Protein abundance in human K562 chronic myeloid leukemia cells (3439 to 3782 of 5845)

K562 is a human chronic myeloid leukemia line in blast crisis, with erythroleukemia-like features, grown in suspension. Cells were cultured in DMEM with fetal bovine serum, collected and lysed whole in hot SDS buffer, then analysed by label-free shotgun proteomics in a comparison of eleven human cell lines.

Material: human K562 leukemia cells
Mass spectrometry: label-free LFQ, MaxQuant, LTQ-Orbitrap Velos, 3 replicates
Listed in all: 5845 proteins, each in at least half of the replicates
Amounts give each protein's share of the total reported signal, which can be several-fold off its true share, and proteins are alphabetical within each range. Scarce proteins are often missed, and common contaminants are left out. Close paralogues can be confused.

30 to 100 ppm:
ABCB8 [Q9NUT2]
ANAPC2 [Q9UJX6]
BAIAP2L1 [Q9UHR4]
BICD2 [Q8TD16]
BRD2 [P25440]
CCDC25 [Q86WR0]
CDCA8 [Q53HL2]
CFAP20 [Q9Y6A4]
COG2 [Q14746]
EFR3A [Q14156]
FOXRED1 [Q96CU9]
GTSF1 [Q8WW33]
KDM6A [O15550]
KLC2 [Q9H0B6]
MED28 [Q9H204]
MPZL1 [O95297]
NBEAL2 [Q6ZNJ1]
NDUFB11 [Q9NX14]
NMNAT1 [Q9HAN9]
PCCA [P05165]
PIK3C2A [O00443]
POLR2D [O15514]
RREB1 [Q92766]
SLU7 [O95391]
STAU2 [Q9NUL3]
SUGP1 [Q8IWZ8]
TARS3 [A2RTX5]
TMEM165 [Q9HC07]
TRIM24 [O15164]
TTF2 [Q9UNY4]
YBX3 [P16989]
ZMYM3 [Q14202]
ZNF318 [Q5VUA4]

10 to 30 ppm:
ABRACL [Q9P1F3]
ABRAXAS2 [Q15018]
ACAA2 [P42765]
ADRM1 [Q16186]
AGPAT1 [Q99943]
AGTRAP [Q6RW13]
AKT2 [P31751]
ALDH16A1 [Q8IZ83]
ALG1 [Q9BT22]
ANAPC4 [Q9UJX5]
AP1S1 [P61966]
AP2A2 [O94973]
APPL1 [Q9UKG1]
ARFGEF1 [Q9Y6D6]
ARFGEF2 [Q9Y6D5]
ARFIP2 [P53365]
ARID1B [Q8NFD5]
ARL3 [P36405]
ATP11B [Q9Y2G3]
B4DL54 – cDNA FLJ59570, highly similar to Protein farnesyltransferase subunit beta (EC 2.5.1.58)
B4DN31 – Chitinase domain-containing protein 1
BABAM2 [Q9NXR7]
BCAP29 [Q9UHQ4]
BCKDHA [P12694]
BLTP2 [Q14667]
BLTP3A [Q6BDS2]
BRAF [P15056]
BRD7 [Q9NPI1]
C19orf25 [Q9UFG5]
C1orf50 [Q9BV19]
CAMSAP1 [Q5T5Y3]
CASP2 [P42575]
CASTOR2 [A6NHX0]
CBX2 [Q14781]
CC2D1A [Q6P1N0]
CCDC59 [Q9P031]
CCDC88C [Q9P219]
CCDC93 [Q567U6]
CD63 [P08962]
CDC42BPB [Q9Y5S2]
CDCA5 [Q96FF9]
CDK5RAP3 [Q96JB5]
CDK8 [P49336]
CENPC [Q03188]
CENPV [Q7Z7K6]
CEP250 [Q9BV73]
CEP97 [Q8IW35]
CFDP1 [Q9UEE9]
CHAF1B [Q13112]
CHD2 [O14647]
CHD3 [Q12873]
CHTF18 [Q8WVB6]
CINP [Q9BW66]
CKS1B [P61024]
CLK3 [P49761]
CLPTM1 [O96005]
CNN3 [Q15417]
CNOT11 [Q9UKZ1]
COASY [Q13057]
COG3 [Q96JB2]
COMMD7 [Q86VX2]
CPD [O75976]
DCTN3 [O75935]
DCUN1D1 [Q96GG9]
DGCR8 [Q8WYQ5]
DHX33 [Q9H6R0]
DIABLO [Q9NR28]
DIS3L [Q8TF46]
DLG1 [Q12959]
DNAJC1 [Q96KC8]
DNAJC6 [O75061]
DTD1 [Q8TEA8]
DYRK1A [Q13627]
EARS2 [Q5JPH6]
EBP [Q15125]
ECSIT [Q9BQ95]
EPHB4 [P54760]
ERC1 [Q8IUD2]
ERCC6 [Q03468]
ERGIC1 [Q969X5]
ERMP1 [Q7Z2K6]
FAM136A [Q96C01]
FARS2 [O95363]
FBXO6 [Q9NRD1]
FIBP [O43427]
FMR1 [Q06787]
FNBP4 [Q8N3X1]
FUCA2 [Q9BTY2]
G6PC3 [Q9BUM1]
GDPGP1 [Q6ZNW5]
GEMIN8 [Q9NWZ8]
GLB1L2 [Q8IW92]
GLMN [Q92990]
GMPR2 [Q9P2T1]
GNA11 [P29992]
GOLGA7 [Q7Z5G4]
GPATCH8 [Q9UKJ3]
GPBP1 [Q86WP2]
GPD1L [Q8N335]
GPX1 [P07203]
GSTM3 [P21266]
GTF2H4 [Q92759]
H1-10 [Q92522]
HAUS3 [Q68CZ6]
HIBADH [P31937]
HINT2 [Q9BX68]
HLCS [P50747]
HMGCL [P35914]
IFT172 [Q9UG01]
IKBIP [Q70UQ0]
ILK [Q13418]
ING5 [Q8WYH8]
INPP5D [Q92835]
INPPL1 [O15357]
INTS10 [Q9NVR2]
INTS7 [Q9NVH2]
IPO8 [O15397]
IQSEC2 [Q5JU85]
ITGAV [P06756]
ITGB3 [P05106]
JAGN1 [Q8N5M9]
KHDC4 [Q7Z7F0]
KLC4 [Q9NSK0]
KPNA6 [O60684]
KSR1 [Q8IVT5]
LDAH [Q9H6V9]
LDB1 [Q86U70]
LGALS8 [O00214]
LLGL1 [Q15334]
LONP2 [Q86WA8]
LSM8 [O95777]
LZTR1 [Q8N653]
M6PR [P20645]
MAGEC2 [Q9UBF1]
MAGI1 [Q96QZ7]
MAN1B1 [Q9UKM7]
MAP7D1 [Q3KQU3]
MAPK9 [P45984]
MCRIP1 [C9JLW8]
MEAK7 [Q6P9B6]
MECP2 [P51608]
MED12 [Q93074]
MED17 [Q9NVC6]
MEN1 [O00255]
METTL14 [Q9HCE5]
MFN1 [Q8IWA4]
MGAT2 [Q10469]
MIB1 [Q86YT6]
MIDEAS [Q6PJG2]
MPHOSPH8 [Q99549]
MPV17L2 [Q567V2]
MRM3 [Q9HC36]
MRPL11 [Q9Y3B7]
MRPL22 [Q9NWU5]
MRPL42 [Q9Y6G3]
MRPL55 [Q7Z7F7]
MRPS33 [Q9Y291]
MRRF [Q96E11]
MTCH1 [Q9NZJ7]
MTF2 [Q9Y483]
MTFR1L [Q9H019]
NAF1 [Q96HR8]
NAGK [Q9UJ70]
NARF [Q9UHQ1]
NDUFB6 [O95139]
NDUFB8 [O95169]
NEK7 [Q8TDX7]
NFAT5 [O94916]
NFXL1 [Q6ZNB6]
NOP53 [Q9NZM5]
NR2F2 [P24468]
NUCKS1 [Q9H1E3]
NUSAP1 [Q9BXS6]
OSTF1 [Q92882]
OTUD4 [Q01804]
OTUD7B [Q6GQQ9]
OXNAD1 [Q96HP4]
PAAF1 [Q9BRP4]
PCYT1A [P49585]
PDCD2L [Q9BRP1]
PDXP [Q96GD0]
PEA15 [Q15121]
PELO [Q9BRX2]
PEX11B [O96011]
PEX19 [P40855]
PFKFB2 [O60825]
PGGT1B [P53609]
PHACTR4 [Q8IZ21]
PHAX [Q9H814]
PHRF1 [Q9P1Y6]
PI4K2A [Q9BTU6]
PIAS1 [O75925]
PKP2 [Q99959]
PLCG2 [P16885]
PMS2 [P54278]
POLB [P06746]
POLR2E [P19388]
POLR2G [P62487]
PPP1R10 [Q96QC0]
PPP1R18 [Q6NYC8]
PPP2R5A [Q15172]
PPP2R5C [Q13362]
PPP2R5E [Q16537]
PPP6R2 [O75170]
PRKD1 [Q15139]
PRMT7 [Q9NVM4]
PSMD9 [O00233]
PSPH [P78330]
PTBP2 [Q9UKA9]
PTRHD1 [Q6GMV3]
PUDP [Q08623]
PUS10 [Q3MIT2]
PYCR3 [Q53H96]
R3HCC1 [Q9Y3T6]
RAB18 [Q9NP72]
RAB22A [Q9UL26]
RAB29 [O14966]
RAP1GAP [P47736]
RB1CC1 [Q8TDY2]
RICTOR [Q6R327]
RILP [Q96NA2]
RNASEL [Q05823]
RNF114 [Q9Y508]
RPAP1 [Q9BWH6]
RPL35 [P42766]
RPRD2 [Q5VT52]
RPS19BP1 [Q86WX3]
RRAGC [Q9HB90]
RSBN1 [Q5VWQ0]
SAP30 [O75446]
SATB2 [Q9UPW6]
SCAMP4 [Q969E2]
SDHC [Q99643]
SEC62 [Q99442]
SENP3 [Q9H4L4]
SERPINF1 [P36955]
SF3B6 [Q9Y3B4]
SGF29 [Q96ES7]
SHPRH [Q149N8]
SIRT5 [Q9NXA8]
SLC12A4 [Q9UP95]
SLC12A9 [Q9BXP2]
SLC1A4 [P43007]
SLC25A32 [Q9H2D1]
SLC25A40 [Q8TBP6]
SLC2A1 [P11166]
SLC39A14 [Q15043]
SNF8 [Q96H20]
SNIP1 [Q8TAD8]
SNTA1 [Q13424]
SNX12 [Q9UMY4]
SPECC1L [Q69YQ0]
SRBD1 [Q8N5C6]
SSX2IP [Q9Y2D8]
ST1A5 [Q1ET62]
STAG1 [Q8WVM7]
STARD3 [Q14849]
STK11IP [Q8N1F8]
STMN2 [Q93045]
STX12 [Q86Y82]
STX4 [Q12846]
SUN1 [O94901]
SURF2 [Q15527]
SURF6 [O75683]
TAF7 [Q15545]
TAMM41 [Q96BW9]
TAOK1 [Q7L7X3]
TBCC [Q15814]
TBPL1 [P62380]
TDP2 [O95551]
TEX2 [Q8IWB9]
THEM6 [Q8WUY1]
TMED1 [Q13445]
TMED3 [Q9Y3Q3]
TMEM147 [Q9BVK8]
TMX1 [Q9H3N1]
TNIP1 [Q15025]
TOM1L1 [O75674]
TOX4 [O94842]
TP53I3 [Q53FA7]
TPD52 [P55327]
TRAPPC12 [Q8WVT3]
TRIAP1 [O43715]
TRIP11 [Q15643]
TRMT10A [Q8TBZ6]
TRUB2 [O95900]
TSEN34 [Q9BSV6]
TST [Q16762]
TWF1 [Q12792]
TWNK [Q96RR1]
TXNL4B [Q9NX01]
UBE2T [Q9NPD8]
UBLCP1 [Q8WVY7]
UBQLN2 [Q9UHD9]
USP19 [A4UCT4]
USP40 [Q9NVE5]
VAMP3 [Q15836]
VASP [P50552]
VPS26C [O14972]
VPS37B [Q9H9H4]
VPS39 [Q96JC1]
VPS52 [Q8N1B4]
WARS2 [Q9UGM6]
WASL [O00401]
WDR37 [Q9Y2I8]
XRN1 [Q8IZH2]
YEATS4 [O95619]
YES1 [P07947]
ZHX1 [Q9UKY1]
ZNF106 [Q9H2Y7]
ZNF830 [Q96NB3]